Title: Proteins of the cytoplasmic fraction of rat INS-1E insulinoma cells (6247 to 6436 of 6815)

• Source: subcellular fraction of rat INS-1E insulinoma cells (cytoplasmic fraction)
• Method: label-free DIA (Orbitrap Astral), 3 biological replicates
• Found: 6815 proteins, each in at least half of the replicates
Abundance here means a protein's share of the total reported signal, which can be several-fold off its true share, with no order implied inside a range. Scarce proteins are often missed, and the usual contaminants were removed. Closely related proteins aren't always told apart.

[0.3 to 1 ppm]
• Afmid (Kynurenine formamidase)
• Akap7 (A-kinase anchor protein 7 isoforms delta and gamma)
• Akr1c13 (Aldo-keto reductase family 1, member C13)
• Aldob (Fructose-bisphosphate aldolase B)
• Alkbh1 (Nucleic acid dioxygenase ALKBH1)
• Arnt2 (Aryl hydrocarbon receptor nuclear translocator 2)
• Atg14 (Beclin 1-associated autophagy-related key regulator)
• Atg4d (Cysteine protease)
• Bace2 (Beta-secretase 2)
• Banp (Protein BANP)
• Bco2 (Carotenoid-cleaving dioxygenase, mitochondrial)
• Bivm (Basic, immunoglobulin-like variable motif containing)
• Borcs6 (BLOC-1-related complex subunit 6)
• Brd10 (Bromodomain containing 10)
• Bspry (B box and SPRY domain-containing protein)
• C11h3orf70 (Similar to human chromosome 3 open reading frame 70)
• Carmil3 (Capping protein, Arp2/3 and myosin-I linker protein 3)
• Casz1 (Castor zinc finger 1)
• Ccdc88c (Coiled-coil domain containing 88C)
• Cchcr1 (Coiled-coil alpha-helical rod protein 1)
• Ccnt2 (Cyclin T2)
• Cd99l2 (CD99 antigen-like protein 2)
• Cdr2 (Cerebellar degeneration-related 2)
• Celsr3 (Cadherin EGF LAG seven-pass G-type receptor 3)
• Cep164 (Centrosomal protein 164)
• Chml (Rab proteins geranylgeranyltransferase component A)
• Cmtm8 (CKLF-like MARVEL transmembrane domain containing 8)
• Cmtr2 (Cap-specific mRNA (nucleoside-2'-O-)-methyltransferase 2)
• Cnnm1 (Metal transporter)
• Cpeb1 (Cytoplasmic polyadenylation element-binding protein 1)
• Creb3 (cAMP responsive element binding protein 3)
• Crem (cAMP-responsive element modulator)
• Crot (Peroxisomal carnitine O-octanoyltransferase)
• Cul5 (Cullin-5)
• Cxxc5 (CXXC-type zinc finger protein 5)
• Dcun1d3 (DCN1-like protein 3)
• Dennd2b (DENN domain containing 2B)
• Dlc1 (Rho GTPase-activating protein 7)
• Dusp22 (Dual specificity phosphatase 22)
• Dyrk2 (Dual specificity tyrosine-phosphorylation-regulated kinase 2)
• Efna5 (EPH-related receptor tyrosine kinase ligand 7)
• Eid2 (EP300 interacting inhibitor of differentiation 2)
• Eml5 (EMAP like 5)
• Enox2 (Ecto-NOX disulfide-thiol exchanger 2)
• ENSRNOG00000065506 (Uncharacterized protein)
• Ermard (Endoplasmic reticulum membrane-associated RNA degradation protein)
• Etnk2 (Ethanolamine kinase 2)
• Fam149b1 (Primary cilium assembly protein FAM149B1)
• Fam216a (Protein FAM216A)
• Fancl (FA complementation group L)
• Fbxo5 (F-box protein 5)
• Gcsh (Glycine cleavage system H protein, mitochondrial)
• Gemin2 (Gem-associated protein 2)
• Gm2a (Ganglioside GM2 activator)
• Gpr39 (G protein-coupled receptor 39)
• Grtp1 (ADP-ribosylhydrolase like 1)
• Gskip (GSK3B-interacting protein)
• Gucy1b1 (Guanylate cyclase soluble subunit beta-1)
• Hax1 (HCLS1-associated protein X-1)
• Hcn4 (Potassium/sodium hyperpolarization-activated cyclic nucleotide-gated channel 4)
• Heg1 (Heart development protein with EGF-like domains 1)
• Hoxc9 (Homeobox protein)
• Hsbp1 (Heat shock factor-binding protein 1)
• Hsd3b7 (Hydroxy-delta-5-steroid dehydrogenase, 3 beta- and steroid delta-isomerase 7)
• Ids (Iduronate 2-sulfatase)
• Igfbp4 (Insulin-like growth factor-binding protein 4)
• Ippk (Inositol-pentakisphosphate 2-kinase)
• Irak4 (Interleukin-1 receptor-associated kinase 4)
• Jrk (Jrk helix-turn-helix protein)
• Jund (Transcription factor JunD)
• Kcnk6 (Potassium channel subfamily K member 6)
• Kctd2 (Potassium channel tetramerization domain containing 2)
• Kctd20 (Potassium channel tetramerization domain containing 20)
• Klf13 (KLF transcription factor 13)
• Klhl18 (Kelch-like family member 18)
• Klhl5 (Kelch-like family member 5)
• Krba1 (KRAB-A domain containing 1)
• Larp1b (La ribonucleoprotein 1B)
• Ldah (Lipid droplet-associated hydrolase)
• Lnpk (Endoplasmic reticulum junction formation protein lunapark)
• Lnx2 (Ligand of Numb protein X 2)
• LOC134482856 (U2AF homology motif kinase 1l1)
• Lrfn4 (Leucine-rich repeat and fibronectin type-III domain-containing protein 4)
• Lysmd4 (LysM and putative peptidoglycan-binding domain-containing protein 4)
• Maco1 (Macoilin)
• Mad2l2 (Mitotic spindle assembly checkpoint protein MAD2B)
• Manea (Glycoprotein endo-alpha-1,2-mannosidase)
• Max (Protein max)
• Mboat2 (Membrane-bound glycerophospholipid O-acyltransferase 2)
• Mcee (Methylmalonyl CoA epimerase)
• Mcl1 (Induced myeloid leukemia cell differentiation protein Mcl-1 homolog)
• Mknk2 (MAP kinase-interacting serine/threonine-protein kinase 2)
• Mllt11 (Protein AF1q)
• Mnt (Max-binding protein MNT)
• Mtf1 (Metal-regulatory transcription factor 1)
• Musk (Muscle, skeletal receptor tyrosine protein kinase)
• Myadm (Myeloid-associated differentiation marker)
• Myo1a (Unconventional myosin-Ia)
• Nedd9 (Enhancer of filamentation 1)
• Nfia (Nuclear factor 1)
• Nhsl1 (NHS-like 1)
• Nmnat3 (Nicotinamide-nucleotide adenylyltransferase)
• Nrbf2 (Nuclear receptor binding factor 2)
• Nrgn (Neurogranin)
• Orc6 (Origin recognition complex, subunit 6)
• Paip2 (Polyadenylate-binding protein-interacting protein 2)
• Pcgf3 (Polycomb group ring finger 3)
• Pcgf5 (Polycomb group RING finger protein 5)
• Pclaf (PCNA-associated factor)
• Pcsk6 (Proprotein convertase subtilisin/kexin type 6)
• Phf14 (PHD finger protein 14)
• Pim2 (non-specific serine/threonine protein kinase)
• Plekha3 (Pleckstrin homology domain containing A3)
• Plekhh3 (Pleckstrin homology domain-containing family H member 3)
• Pnck (Calcium/calmodulin-dependent protein kinase type 1B)
• Pogk (Pogo transposable element derived with KRAB domain)
• Polr1g (DNA-directed RNA polymerase I subunit RPA34)
• Polr2f (DNA-directed RNA polymerases I, II, and III subunit RPABC2)
• Pomp (Proteasome maturation protein)
• Pou3f2 (POU domain, class 3, transcription factor 2)
• Ppp1r1b (Protein phosphatase 1 regulatory subunit 1B)
• Ppp2r3c (Serine/threonine-protein phosphatase 2A regulatory subunit B'' subunit gamma)
• Prkab2 (Protein kinase AMP-activated non-catalytic subunit beta 2)
• Prr12 (Proline rich 12)
• Prr15l (Proline rich 15-like)
• Prrt1 (Proline-rich transmembrane protein 1)
• Ptp4a1 (Protein tyrosine phosphatase type IVA 1)
• Pus3 (tRNA pseudouridine(38/39) synthase)
• Pwwp2b (PWWP domain containing 2B)
• Q6AY72 (UPF0449 protein C19orf25 homolog)
• Q6TXF0 (LINE-1 retrotransposable element ORF1 protein)
• Rab11fip4 (Rab11 family-interacting protein 4)
• Rab33a (small monomeric GTPase)
• Relb (RELB proto-oncogene, NF-kB subunit)
• Rmi1 (RecQ-mediated genome instability protein 1)
• Rnf10 (E3 ubiquitin-protein ligase RNF10)
• Rspo4 (R-spondin 4)
• Rubcn (Rubicon autophagy regulator)
• Sanbr (SANT and BTB domain regulator of class switch recombination)
• Sdc1 (Syndecan-1)
• Sez6 (Seizure related 6 homolog)
• Sgsm2 (Small G protein signaling modulator 2)
• Siah2 (E3 ubiquitin-protein ligase SIAH2)
• Sik1 (Serine/threonine-protein kinase SIK1)
• Simc1 (SUMO-interacting motif-containing protein 1)
• Six3 (SIX homeobox 3)
• Six4 (SIX homeobox 4)
• Slc11a2 (Natural resistance-associated macrophage protein 2)
• Slc16a1 (Monocarboxylate transporter 1)
• Slc22a17 (Solute carrier family 22, member 17)
• Slc8a2 (Sodium/calcium exchanger 2)
• Smpd3 (Sphingomyelin phosphodiesterase 3)
• Spry4 (Sprouty RTK signaling antagonist 4)
• St8sia1 (Alpha-N-acetylneuraminide alpha-2,8-sialyltransferase)
• Stk16 (Serine/threonine-protein kinase 16)
• Stxbp4 (Syntaxin binding protein 4)
• Sult4a1 (Sulfotransferase 4A1)
• Syt4 (Synaptotagmin-4)
• Tceanc2 (Transcription elongation factor A N-terminal and central domain-containing protein 2)
• Tec (Tyrosine-protein kinase)
• Timp2 (Metalloproteinase inhibitor 2)
• Tmem138 (Transmembrane protein 138)
• Tmem9 (Tmem9 protein)
• Tmem98 (Transmembrane protein 98)
• Tpgs2 (Tubulin polyglutamylase complex subunit 2)
• Tprn (Taperin)
• Traf3ip1 (TRAF3-interacting protein 1)
• Ttbk2 (non-specific serine/threonine protein kinase)
• Ttll7 (Tubulin tyrosine ligase like 7)
• Tubb1 (Tubulin beta chain)
• Unc13a (Unc-13 homolog A)
• Usf1 (Upstream stimulatory factor 1)
• Usp37 (Ubiquitin carboxyl-terminal hydrolase)
• Usp45 (Ubiquitin carboxyl-terminal hydrolase)
• Uvssa (UV-stimulated scaffold protein A)
• Wdr5b (WD repeat-containing protein 5B)
• Wls (Protein wntless homolog)
• Wrap53 (Telomerase Cajal body protein 1)
• Xaf1 (XIAP associated factor 1)
• Xpa (XPA, DNA damage recognition and repair factor)
• Zc4h2 (Zinc finger C4H2-type containing)
• Zcchc14 (Zinc finger CCHC-type containing 14)
• Zfp54 (Zinc finger protein 54)
• Zfp703 (Zinc finger protein 703)
• Zfp955a (Zinc finger protein 955A)
• Zfyve26 (Zinc finger FYVE domain-containing protein 26)
• Zmat3 (Zinc finger matrin-type protein 3)
• Zmym1 (Zinc finger MYM-type containing 1)
• Znf667 (Zinc finger protein 667)
• Zranb3 (Zinc finger RANBP2-type containing 3)